40S ribosomal protein S16 (LOC100527911), Glycine max

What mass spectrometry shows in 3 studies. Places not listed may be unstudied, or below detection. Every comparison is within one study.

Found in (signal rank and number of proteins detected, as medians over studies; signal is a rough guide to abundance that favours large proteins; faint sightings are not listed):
- radicle [rank 150 of 3100 (1 study)]
- leaf [rank 520 of 7200 (1 study)]
- root [rank 1500 of 5500 (1 study)]